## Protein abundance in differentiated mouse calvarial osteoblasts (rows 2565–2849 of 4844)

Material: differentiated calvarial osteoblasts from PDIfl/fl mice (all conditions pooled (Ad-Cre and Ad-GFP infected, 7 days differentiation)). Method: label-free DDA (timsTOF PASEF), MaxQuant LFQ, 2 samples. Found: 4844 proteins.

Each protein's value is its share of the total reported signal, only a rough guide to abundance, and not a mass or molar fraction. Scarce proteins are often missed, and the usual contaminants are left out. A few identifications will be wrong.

Transducin beta-like protein 2 (Tbl2): 48 ppm; Tumor necrosis factor receptor type 1-associated DEATH domain protein (Tradd): 48 ppm; Arginyl-tRNA--protein transferase 1 (Ate1): 48 ppm; Microsomal glutathione S-transferase 1 (Mgst1): 48 ppm; Arf-GAP with coiled-coil, ANK repeat and PH domain-containing protein 2 (Acap2): 48 ppm; Long-chain-fatty-acid--CoA ligase 1 (Acsl1): 48 ppm; Dehydrogenase/reductase SDR family member 7 (Dhrs7): 48 ppm; Dynamin-like GTPase OPA1, mitochondrial (Opa1): 48 ppm; Vacuolar protein sorting-associated protein 16 homolog (Vps16): 48 ppm; Proteasome assembly chaperone 1 (Psmg1): 47 ppm; Arf-GAP domain and FG repeat-containing protein 1 (Agfg1): 47 ppm; Cyclin-dependent kinase inhibitor 1C (Cdkn1c): 47 ppm; Thioredoxin-like protein 4A (Txnl4a): 47 ppm; Conserved oligomeric Golgi complex subunit 8 (Cog8): 47 ppm; DnaJ homolog subfamily C member 7 (Dnajc7): 47 ppm; Protein archease (Zbtb8os): 47 ppm; Sigma non-opioid intracellular receptor 1 (Sigmar1): 47 ppm; Periodic tryptophan protein 1 homolog (Pwp1): 47 ppm; Protein FAM114A2 (Fam114a2): 47 ppm; Protein canopy homolog 3 (Cnpy3): 47 ppm; U2 snRNP-associated SURP motif-containing protein (U2surp): 47 ppm; WASH complex subunit 4 (Washc4): 47 ppm; SNARE-associated protein Snapin (Snapin): 47 ppm; DnaJ homolog subfamily C member 2 (Dnajc2): 47 ppm; Retinol-binding protein 1 (Rbp1): 47 ppm; Ceramide transfer protein (Cert1): 47 ppm; DNA replication licensing factor MCM5 (Mcm5): 47 ppm; Nuclear RNA export factor 1 (Nxf1): 47 ppm; Nicotinate phosphoribosyltransferase (Naprt): 47 ppm.
Elongator complex protein 1 (Elp1): 47 ppm; Rho GTPase-activating protein 17 (Arhgap17): 47 ppm; Dipeptidyl peptidase 9 (Dpp9): 47 ppm; Leucine-rich repeat-containing protein 58 (Lrrc58): 47 ppm; Protein BUD31 homolog (Bud31): 47 ppm; Large ribosomal subunit protein uL1m (Mrpl1): 47 ppm; ATP-dependent clpX-like chaperone, mitochondrial (Clpx): 47 ppm; Gamma-tubulin complex component 4 (Tubgcp4): 47 ppm; Protein-glutamine gamma-glutamyltransferase 2 (Tgm2): 47 ppm; Insulin-like growth factor-binding protein 4 (Igfbp4): 47 ppm; STAM-binding protein (Stambp): 47 ppm; F-box-like/WD repeat-containing protein TBL1XR1 (Tbl1xr1): 47 ppm; Endoplasmic reticulum junction formation protein lunapark (Lnpk): 47 ppm; UDP-N-acetylglucosamine--peptide N-acetylglucosaminyltransferase 110 kDa subunit (Ogt): 47 ppm; Mth938 domain-containing protein (Aamdc): 47 ppm; Alpha-1,6-mannosyl-glycoprotein 2-beta-N-acetylglucosaminyltransferase (Mgat2): 47 ppm; Ribosome biogenesis protein WDR12 (Wdr12): 47 ppm; Glutathione reductase, mitochondrial (Gsr): 47 ppm; Dehydrogenase/reductase SDR family member 7B (Dhrs7b): 47 ppm; CDGSH iron-sulfur domain-containing protein 2 (Cisd2): 46 ppm; Polycystin-2 (Pkd2): 46 ppm; Ubiquitin-associated protein 2 (Ubap2): 46 ppm; Protein Smaug homolog 1 (Samd4a): 46 ppm; Plexin-A2 (Plxna2): 46 ppm; Protein MIX23 (Mix23): 46 ppm; GDP-fucose protein O-fucosyltransferase 4 (Fut11): 46 ppm; Leucine-rich repeat flightless-interacting protein 2 (Lrrfip2): 46 ppm; 1-acyl-sn-glycerol-3-phosphate acyltransferase delta (Agpat4): 46 ppm; Keratinocyte-associated transmembrane protein 2 (Kct2): 46 ppm.
Cullin-4B (Cul4b): 46 ppm; Apoptotic protease-activating factor 1 (Apaf1): 46 ppm; Thioredoxin domain-containing protein 9 (Txndc9): 46 ppm; Sphingomyelin phosphodiesterase (Smpd1): 46 ppm; Protein CREG1 (Creg1): 46 ppm; Peptidyl-prolyl cis-trans isomerase E (Ppie): 46 ppm; Iron-sulfur cluster assembly enzyme ISCU (Iscu): 46 ppm; Allograft inflammatory factor 1-like (Aif1l): 46 ppm; Pumilio homolog 3 (Pum3): 46 ppm; N-terminal Xaa-Pro-Lys N-methyltransferase 1 (Ntmt1): 46 ppm; Cullin-2 (Cul2): 46 ppm; Riboflavin kinase (Rfk): 46 ppm; AMP deaminase 3 (Ampd3): 46 ppm; Uridine 5'-monophosphate synthase (Umps): 46 ppm; Tight junction protein 1 (Tjp1): 46 ppm; Nucleolar transcription factor 1 (Ubtf): 46 ppm; Selenoprotein N (Selenon): 46 ppm; GMP reductase 2 (Gmpr2): 46 ppm; RAB11-binding protein RELCH (Relch): 46 ppm; Pre-mRNA 3'-end-processing factor FIP1 (Fip1l1): 46 ppm; Diablo IAP-binding mitochondrial protein (Diablo): 46 ppm; Uracil phosphoribosyltransferase homolog (Uprt): 46 ppm; ADP-ribosylhydrolase ARH3 (Adprs): 45 ppm; Replication factor C subunit 5 (Rfc5): 45 ppm; Epsin-1 (Epn1): 45 ppm; Intraflagellar transport protein 25 homolog (Ift25): 45 ppm; DnaJ homolog subfamily B member 6 (Dnajb6): 45 ppm; Methylosome protein WDR77 (Wdr77): 45 ppm; Tetraspanin-31 (Tspan31): 45 ppm.
Proline-, glutamic acid- and leucine-rich protein 1 (Pelp1): 45 ppm; Tetratricopeptide repeat protein 1 (Ttc1): 45 ppm; Heat shock 70 kDa protein 14 (Hspa14): 45 ppm; Protein FAM177A1 (Fam177a1): 45 ppm; Testis-expressed protein 264 homolog (Tex264): 45 ppm; Rho-related GTP-binding protein RhoB (Rhob): 45 ppm; E3 ubiquitin-protein ligase HUWE1 (Huwe1): 45 ppm; Galectin-9 (Lgals9): 45 ppm; CUGBP Elav-like family member 1 (Celf1): 45 ppm; Actin-related protein 2/3 complex subunit 1A (Arpc1a): 45 ppm; Serine/threonine-protein kinase MRCK gamma (Cdc42bpg): 45 ppm; Lysosomal thioesterase PPT2 (Ppt2): 45 ppm; Cyclin-dependent kinase 4 inhibitor B (Cdkn2b): 45 ppm; THUMP domain-containing protein 1 (Thumpd1): 45 ppm; Ribonuclease T2-B (Rnaset2b/Rnaset2a): 45 ppm; FMR1-interacting protein NUFIP2 (Nufip2): 45 ppm; Dual E2 ubiquitin-conjugating enzyme/E3 ubiquitin-protein ligase BIRC6 (Birc6): 45 ppm; Treacle protein (Tcof1): 45 ppm; Acireductone dioxygenase (Adi1): 45 ppm; Phosphatidylserine lipase ABHD16A (Abhd16a): 45 ppm; TBC1 domain family member 13 (Tbc1d13): 45 ppm; Double-strand break repair protein MRE11 (Mre11): 45 ppm; TBC1 domain family member 9B (Tbc1d9b): 45 ppm; Coiled-coil and C2 domain-containing protein 1B (Cc2d1b): 45 ppm; Enoyl-CoA hydratase domain-containing protein 2, mitochondrial (Echdc2): 45 ppm; Deaminated glutathione amidase (Nit1): 45 ppm; Inactive glycosyltransferase 25 family member 3 (Cercam): 45 ppm; Phosphatidylinositol-3,5-bisphosphate 3-phosphatase MTMR2 (Mtmr2): 45 ppm; Syntaxin-18 (Stx18): 45 ppm.
Translation initiation factor eIF2B subunit delta (Eif2b4): 45 ppm; Charged multivesicular body protein 6 (Chmp6): 45 ppm; Neuronal calcium sensor 1 (Ncs1): 45 ppm; CCR4-NOT transcription complex subunit 1 (Cnot1): 45 ppm; 1,5-anhydro-D-fructose reductase (Akr1e2): 45 ppm; Major facilitator superfamily domain-containing protein 10 (Mfsd10): 45 ppm; Galactocerebrosidase (Galc): 45 ppm; ORM1-like protein 3 (Ormdl3): 45 ppm; U4/U6 small nuclear ribonucleoprotein Prp4 (Prpf4): 45 ppm; Nuclear pore complex protein Nup54 (Nup54): 45 ppm; Phosphoglucomutase-like protein 5 (Pgm5): 45 ppm; Serine/threonine-protein kinase 3 (Stk3): 45 ppm; Phytanoyl-CoA dioxygenase domain-containing protein 1 (Phyhd1): 45 ppm; SWI/SNF-related matrix-associated actin-dependent regulator of chromatin subfamily A member 4 (Smarca4): 45 ppm; Dual specificity mitogen-activated protein kinase kinase 4 (Map2k4): 45 ppm; Craniofacial development protein 1 (Cfdp1): 45 ppm; Endoglin (Eng): 44 ppm; Opioid growth factor receptor (Ogfr): 44 ppm; BET1-like protein (Bet1l): 44 ppm; Long-chain-fatty-acid--CoA ligase 4 (Acsl4): 44 ppm; Leucine-rich repeat-containing protein 57 (Lrrc57): 44 ppm; Biogenesis of lysosome-related organelles complex 1 subunit 5 (Bloc1s5): 44 ppm; Membrane-bound acylglycerophosphatidylinositol O-acyltransferase MBOAT7 (Mboat7): 44 ppm; TBC1 domain family member 17 (Tbc1d17): 44 ppm; CD151 antigen (Cd151): 44 ppm; Protein PRRC2C (Prrc2c): 44 ppm; Melanoma inhibitory activity protein 2 (Mia2): 44 ppm; RING-box protein 2 (Rnf7): 44 ppm; Endonuclease domain-containing 1 protein (Endod1): 44 ppm.
Sorting nexin-27 (Snx27): 44 ppm; Nucleoporin SEH1 (Seh1l): 44 ppm; Target of Myb1 membrane trafficking protein (Tom1): 44 ppm; Protein GOLM2 (Golm2): 44 ppm; Vesicle-associated membrane protein 7 (Vamp7): 44 ppm; TP53-binding protein 1 (Tp53bp1): 44 ppm; STE20-like serine/threonine-protein kinase (Slk): 44 ppm; U4/U6.U5 tri-snRNP-associated protein 1 (Sart1): 44 ppm; Claudin domain-containing protein 1 (Cldnd1): 44 ppm; Glypican-6 (Gpc6): 44 ppm; Cysteine desulfurase (Nfs1): 44 ppm; Peroxisomal membrane protein PMP34 (Slc25a17): 44 ppm; Serine/threonine-protein kinase WNK1 (Wnk1): 44 ppm; NADH-ubiquinone oxidoreductase chain 4 (Mtnd4): 44 ppm; Neutral cholesterol ester hydrolase 1 (Nceh1): 44 ppm; Protein disulfide isomerase Creld2 (Creld2): 44 ppm; UBX domain-containing protein 7 (Ubxn7): 44 ppm; Nuclear pore complex protein Nup85 (Nup85): 44 ppm; mRNA cap guanine-N(7) methyltransferase (Rnmt): 44 ppm; Collagen alpha-1(XVI) chain (Col16a1): 44 ppm; Probable E3 ubiquitin-protein ligase HERC4 (Herc4): 44 ppm; Supervillin (Svil): 44 ppm; Chromobox protein homolog 5 (Cbx5): 44 ppm; ER membrane protein complex subunit 5 (Mmgt1): 44 ppm; Vacuolar protein sorting-associated protein 45 (Vps45): 44 ppm; EARP and GARP complex-interacting protein 1 (Eipr1): 44 ppm; Ran-binding protein 3 (Ranbp3): 44 ppm; U6 snRNA-associated Sm-like protein LSm1 (Lsm1): 43 ppm; Protein YIPF3 (Yipf3): 43 ppm.
Sialate O-acetylesterase (Siae): 43 ppm; Peptidyl-prolyl cis-trans isomerase H (Ppih): 43 ppm; Glutamine--fructose-6-phosphate aminotransferase [isomerizing] 2 (Gfpt2): 43 ppm; E3 ubiquitin-protein ligase CBL (Cbl): 43 ppm; Presenilin-1 (Psen1): 43 ppm; Striatin-interacting protein 1 (Strip1): 43 ppm; Mitochondrial glutamate carrier 1 (Slc25a22): 43 ppm; SPRY domain-containing protein 4 (Spryd4): 43 ppm; Acetyl-coenzyme A transporter 1 (Slc33a1): 43 ppm; ADP-ribosylation factor-binding protein GGA1 (Gga1): 43 ppm; Laminin subunit beta-2 (Lamb2): 43 ppm; Galectin-related protein (Lgalsl): 43 ppm; Endoplasmic reticulum aminopeptidase 1 (Erap1): 43 ppm; HIG1 domain family member 1A, mitochondrial (Higd1a): 43 ppm; Discoidin domain-containing receptor 2 (Ddr2): 43 ppm; Collagen alpha-1(IV) chain (Col4a1): 43 ppm; SWI/SNF-related matrix-associated actin-dependent regulator of chromatin subfamily E member 1 (Smarce1): 43 ppm; Ras-related protein Rab-4B (Rab4b): 43 ppm; Dol-P-Glc:Glc(2)Man(9)GlcNAc(2)-PP-Dol alpha-1,2-glucosyltransferase (Alg10b): 43 ppm; Ankyrin-3 (Ank3): 43 ppm; Thyroid receptor-interacting protein 6 (Trip6): 43 ppm; Nucleoporin NUP35 (Nup35): 42 ppm; Transcription elongation factor SPT5 (Supt5h): 42 ppm; Peptidyl-prolyl cis-trans isomerase G (Ppig): 42 ppm; CDP-diacylglycerol--glycerol-3-phosphate 3-phosphatidyltransferase, mitochondrial (Pgs1): 42 ppm; Unconventional myosin-Id (Myo1d): 42 ppm; Lamin-B2 (Lmnb2): 42 ppm; DBH-like monooxygenase protein 1 (Moxd1): 42 ppm; Tyrosine-protein phosphatase non-receptor type 1 (Ptpn1): 42 ppm.
DNA-directed RNA polymerase II subunit RPB2 (Polr2b): 42 ppm; Mitochondrial Rho GTPase 1 (Rhot1): 42 ppm; Rho guanine nucleotide exchange factor 25 (Arhgef25): 42 ppm; Protein-lysine N-trimethyltransferase SMYD5 (Smyd5): 42 ppm; Inosine-5'-monophosphate dehydrogenase 1 (Impdh1): 42 ppm; Arf-GAP with Rho-GAP domain, ANK repeat and PH domain-containing protein 1 (Arap1): 42 ppm; Protein argonaute-2 (Ago2): 42 ppm; Synaptosomal-associated protein 29 (Snap29): 42 ppm; Eukaryotic translation initiation factor 2D (Eif2d): 42 ppm; Peptide-N(4)-(N-acetyl-beta-glucosaminyl)asparagine amidase (Ngly1): 42 ppm; Nuclear cap-binding protein subunit 1 (Ncbp1): 42 ppm; Mitochondrial import inner membrane translocase subunit Tim17-B (Timm17b): 42 ppm; Coiled-coil domain-containing protein 93 (Ccdc93): 42 ppm; Cytosolic 10-formyltetrahydrofolate dehydrogenase (Aldh1l1): 42 ppm; Receptor-type tyrosine-protein phosphatase alpha (Ptpra): 42 ppm; Serpin B8 (Serpinb8): 42 ppm; Calcium homeostasis endoplasmic reticulum protein (Cherp): 42 ppm; Pyruvate dehydrogenase phosphatase regulatory subunit, mitochondrial (Pdpr): 42 ppm; Glutathione S-transferase theta-1 (Gstt1): 42 ppm; HEAT repeat-containing protein 5A (Heatr5a): 42 ppm; Retinal rod rhodopsin-sensitive cGMP 3',5'-cyclic phosphodiesterase subunit delta (Pde6d): 42 ppm; Signal transducer and activator of transcription 5A (Stat5a): 42 ppm; Solute carrier family 12 member 2 (Slc12a2): 42 ppm; Cyclin-dependent kinase 1 (Cdk1): 42 ppm; Peroxisomal acyl-coenzyme A oxidase 3 (Acox3): 42 ppm; High affinity cationic amino acid transporter 1 (Slc7a1): 42 ppm; Heparan sulfate 2-O-sulfotransferase 1 (Hs2st1): 42 ppm; Acetyl-CoA carboxylase 1 (Acaca): 42 ppm; Large ribosomal subunit protein mL44 (Mrpl44): 42 ppm.
Integrin alpha-11 (Itga11): 42 ppm; Carbohydrate sulfotransferase 14 (Chst14): 41 ppm; NudC domain-containing protein 1 (Nudcd1): 41 ppm; Inositol-3-phosphate synthase 1 (Isyna1): 41 ppm; Piezo-type mechanosensitive ion channel component 1 (Piezo1): 41 ppm; Ubiquitin-related modifier 1 (Urm1): 41 ppm; Chitobiosyldiphosphodolichol beta-mannosyltransferase (Alg1): 41 ppm; Protein tyrosine phosphatase type IVA 2 (Ptp4a2/Ptp4a1): 41 ppm; Programmed cell death protein 4 (Pdcd4): 41 ppm; Erlin-1 (Erlin1): 41 ppm; Regulator of microtubule dynamics protein 1 (Rmdn1): 41 ppm; NHL repeat-containing protein 3 (Nhlrc3): 41 ppm; Ectonucleotide pyrophosphatase/phosphodiesterase family member 1 (Enpp1): 41 ppm; N-acetylgalactosaminyltransferase 7 (Galnt7): 41 ppm; Tumor protein D52 (Tpd52): 41 ppm; Ergosterol biosynthetic protein 28 homolog (Erg28): 41 ppm; Tissue factor (F3): 41 ppm; Caspase-6 (Casp6): 41 ppm; Nucleoporin Nup37 (Nup37): 41 ppm; tRNA (adenine(58)-N(1))-methyltransferase non-catalytic subunit TRM6 (Trmt6): 41 ppm; Protein Dr1 (Dr1): 41 ppm; Protein C19orf12 homolog (Q8WUR0): 41 ppm; Protein YIPF4 (Yipf4): 41 ppm; Rab GTPase-binding effector protein 2 (Rabep2): 41 ppm; E3 ubiquitin-protein ligase ARIH2 (Arih2): 41 ppm; Beta-catenin-like protein 1 (Ctnnbl1): 41 ppm; Solute carrier family 35 member B1 (Slc35b1): 41 ppm; RAB7A-interacting MON1-CCZ1 complex subunit 1 (Rimoc1): 41 ppm; Protein phosphatase 1F (Ppm1f): 41 ppm.
Ribosome-recycling factor, mitochondrial (Mrrf): 41 ppm; General transcription factor IIF subunit 1 (Gtf2f1): 41 ppm; Homer protein homolog 3 (Homer3): 41 ppm; Neurochondrin (Ncdn): 41 ppm; (E3-independent) E2 ubiquitin-conjugating enzyme UBE2O (Ube2o): 41 ppm; Golgin subfamily A member 7 (Golga7): 41 ppm; Triacylglycerol hydrolase DDHD2 (Ddhd2): 41 ppm; Pre-mRNA-splicing factor SPF27 (Bcas2): 41 ppm; Vacuolar fusion protein CCZ1 homolog (Ccz1): 40 ppm; Protein FAM162A (Fam162a): 40 ppm; Lys-63-specific deubiquitinase BRCC36 (Brcc3): 40 ppm; Tubulin-specific chaperone cofactor E-like protein (Tbcel): 40 ppm; Regulation of nuclear pre-mRNA domain-containing protein 1B (Rprd1b): 40 ppm; Rab9 effector protein with kelch motifs (Rabepk): 40 ppm; Thymidylate kinase (Dtymk): 40 ppm; Sequestosome-1 (Sqstm1): 40 ppm; Epidermal growth factor receptor substrate 15 (Eps15): 40 ppm; Disintegrin and metalloproteinase domain-containing protein 9 (Adam9): 40 ppm; Phostensin (Ppp1r18): 40 ppm; WD repeat and FYVE domain-containing protein 1 (Wdfy1): 40 ppm; Mothers against decapentaplegic homolog 4 (Smad4): 40 ppm; Sarcosine dehydrogenase, mitochondrial (Sardh): 40 ppm; Steryl-sulfatase (Sts): 40 ppm; Acyl-CoA (8-3)-desaturase (Fads1): 40 ppm.